**Mus musculus Bromodomain and WD repeat-containing protein 3 (Brwd3)**

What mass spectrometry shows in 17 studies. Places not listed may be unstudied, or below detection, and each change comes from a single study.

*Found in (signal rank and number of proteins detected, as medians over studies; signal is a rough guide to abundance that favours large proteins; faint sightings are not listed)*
- IMG microglial cells [no. 450 of 8100 (1 study)]
- embryonic stem cells [no. 3500 of 6800 (3 studies, 2300 to 5500)]
- embryonic fibroblasts [no. 4300 of 9000 (1 study)]
- thymus [no. 4800 of 8000 (1 study)]
- colon [no. 5300 of 8800 (1 study)]
- colon epithelial cells [no. 5300 of 7700 (1 study)]
- hepatoma cells [no. 5900 of 8600 (1 study)]

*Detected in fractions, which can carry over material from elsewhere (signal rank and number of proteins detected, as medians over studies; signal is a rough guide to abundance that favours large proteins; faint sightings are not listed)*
- embryonic stem cells, mitotic chromosomes [no. 800 of 3100 (1 study)]

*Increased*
- LPS and IL-4 (24 h) vs naive, in CD19+ B cells sorted from lymph nodes of adult C57BL/6 mice: 2.1-fold (n=3)
- TLR9 ligand added vs none, in wild-type B cells stimulated with anti-IgM and anti-CD40, in splenic CD23+ B cells from mice, purified and stimulated in vitro: 1.4-fold (n=4)
- TLR9 ligand added vs none, in Rock1 knockout B cells stimulated with anti-IgM and anti-CD40, in splenic CD23+ B cells from mice, purified and stimulated in vitro: 1.5-fold (n=4)
- anti-CD40 + IL-4 (40 h) vs naive, in B cells purified from lymph nodes of adult C57BL/6 mice: 1.8-fold (n=3)
- wild-type C. rodentium-attached cells (6 dpi) vs uninfected, in EpCAM+ colonic epithelial cells sorted from distal colon of C57BL/6 mice: 1.9-fold (n=3)
- CRM12 C. rodentium-attached cells (6 dpi) vs uninfected, in EpCAM+ colonic epithelial cells sorted from distal colon of C57BL/6 mice: 1.7-fold (n=3)
- wild-type Citrobacter rodentium infection vs uninfected, in intestinal epithelial cells isolated from the colon of mice: 1.4-fold (n=2)
- 4 weeks vs 1 week of age, in kidney of C57BL/6J mice: 2.5-fold (n=10)

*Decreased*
- Compound 27 Elovl1 inhibitor (7 days) vs vehicle, in membrane fraction of bone marrow cells from INR leukemic mice co-cultured with bone marrow endothelial cells: 3-fold (n=3)
- Ndufs4 knockout vs non-targeting control, in allograft tumors of mouse melanoma cells grown in C57BL/6 mice: 2.2-fold (n=4)

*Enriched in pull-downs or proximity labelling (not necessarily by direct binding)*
- flow-sorted mitotic chromosomes vs mitotic lysate pellet, in mitotic lysate pellet of metaphase-arrested mouse E14Tg2a embryonic stem cells: 5.7-fold (n=3)

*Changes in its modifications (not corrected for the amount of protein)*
- S1482 phosphorylation (A2AHJ4): Ybx1 shRNA knockdown vs non-targeting shRNA, in mouse Ba/F3 pro-B cells expressing JAK2 V617F: quantified only in shNT control (n=4)
- S1574 and/or S1576 phosphorylation (A2AHJ4): Ybx1 shRNA knockdown vs non-targeting shRNA, in mouse Ba/F3 pro-B cells expressing JAK2 V617F: 1.8-fold higher (n=4)
- S883 and/or S884 and/or S885 phosphorylation (A2AHJ4): JAK2 V617F vs wild-type JAK2, both untreated, in mouse Ba/F3 pro-B cells expressing JAK2: 2-fold higher (n=4)
- S883 and/or S884 and/or S885 phosphorylation (A2AHJ4): Ybx1 shRNA knockdown vs non-targeting shRNA, in mouse Ba/F3 pro-B cells expressing JAK2 V617F: 1.9-fold higher (n=4)